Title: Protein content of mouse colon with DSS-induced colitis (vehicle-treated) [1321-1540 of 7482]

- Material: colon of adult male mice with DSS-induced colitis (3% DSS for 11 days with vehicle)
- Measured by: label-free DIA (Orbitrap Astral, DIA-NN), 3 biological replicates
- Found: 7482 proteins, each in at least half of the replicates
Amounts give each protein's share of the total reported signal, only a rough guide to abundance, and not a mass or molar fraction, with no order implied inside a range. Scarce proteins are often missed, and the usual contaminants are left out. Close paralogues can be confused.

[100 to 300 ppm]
- Gpx3
- Lsp1
- Mtarc2
- Ndufa9
- Qars1
- Stx12

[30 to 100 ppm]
- Abcd1
- Abhd14b
- Acat2
- Add3
- Afg3l1
- Aimp2
- Aldh3a2
- Alkbh3
- Ambp
- Antxr1
- Apmap
- Aprt
- Arid1a
- Arl1
- Atp6v0d1
- Atp6v1e1
- Atp6v1g1
- AW551984
- B3gnt3
- Bcat2
- C4b
- C5ar1
- Capn2
- Carm1
- Carmil1
- Casp3
- Cat
- Cdc42bpb
- Cdk13
- Cfl2
- Cisd2
- Cmas
- Cnnm4
- Cnp
- Col6a2
- Cops2
- Copz1
- Coq9
- Cp
- Ctps1
- Cyba
- Cybc1
- Dbnl
- Dctn4
- Ddb1
- Ddrgk1
- Ddx17
- Ddx21
- Ddx6
- Dhrs4
- Dhrs7
- Dmd
- Dnaja2
- Dnajc11
- Dnpep
- Dpp3
- Eftud2
- Eif3j1
- Eif3l
- Eif4b
- Epx
- Erlin2
- Etfdh
- Fabp2
- Fam114a2
- Fam3c
- Fas
- Fcgr2b
- Fkbp11
- Gbf1
- Gm49368
- Gna11
- Gnaq
- Gorasp2
- Gpd1l
- Grb2
- Grem1
- Grk2
- Gvin1
- H2ac21
- Hibadh
- Hint2
- Hmox2
- Hnrnpdl
- Hp1bp3
- Hrg
- Hspa14
- Idi1
- Ighm
- Igkv14-111
- Ipo5
- Isyna1
- Itfg1
- Itih3
- Ivns1abp
- Kank2
- Kgd4
- Klf4
- Kpna2
- Kyat3
- Lama4
- Ldhb
- Lgals9
- Lima1
- Lmod1
- Lrpprc
- Lyn
- Magt1
- Map2k1
- Mapk9
- Mapre1
- Marf1
- Mcm7
- Mcpt2
- Me1
- Mlec
- Mpc2
- Mpo
- Mrpl38
- Mybbp1a
- Myo1b
- Myo1e
- Mzb1
- Naxe
- Nckap1
- Ndufa5
- Ndufa6
- Ndufa7
- Ndufb5
- Nherf1
- Nptn
- Nsf
- Nsfl1c
- Nucks1
- Nudt2
- Nup153
- Nup210
- Ogt
- Ola1
- Ostc
- P01654, Ig kappa chain V-III region PC 2880/PC 1229
- Papss2
- Pdia5
- Pes1
- Pgm1
- Plcb1
- Por
- Ppa2
- Ppic
- Ppp1r1b
- Prg2
- Prkar2a
- Prkcd
- Prpf19
- Prpf8
- Psmd8
- Psme3
- Ptk7
- Rab6a
- Raly
- Rbm8a
- Rela
- Rexo2
- Rictor
- Ripk3
- Rnf114
- Rnf213
- Rpl36a
- Ruvbl2
- Scarb2
- Sec11a
- Sec11c
- Sec13
- Sec22b
- Sec23a
- Selenoh
- Sf3b2
- Sfxn1
- Sgta
- Slc25a12
- Snrnp70
- Snx2
- Snx5
- Sparcl1
- Spcs3
- Srm
- Srsf5
- Stk25
- Stk3
- Stom
- Stx4
- Tars1
- Tbc1d15
- Tes
- Tgtp2/Tgtp1
- Timm8a1
- Tmem214
- Tmx1
- Top1
- Tpd52l2
- Trap1
- Trmt1
- Tsc22d1
- Tstd1
- Ttc39b
- Ube2k
- Ufsp2
- Utp20
- Vip
- Vps11
- Vps33b
- Wasl
- Xpo1
- Yars1